Title: CTHT_0036510, DNA damage-binding protein 1, Chaetomium thermophilum

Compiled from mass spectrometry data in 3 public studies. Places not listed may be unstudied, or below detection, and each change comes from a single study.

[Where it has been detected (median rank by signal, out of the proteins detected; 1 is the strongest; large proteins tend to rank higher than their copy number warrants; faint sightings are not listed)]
mycelium: rank 1900 of 3700 (1 study)
cultured cells: rank 3300 of 5000 (1 study)

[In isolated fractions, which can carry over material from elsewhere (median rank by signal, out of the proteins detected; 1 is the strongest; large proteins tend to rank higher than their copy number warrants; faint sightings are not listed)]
cultured cells, high-molecular-weight SEC fractions: rank 630 of 3000 (1 study)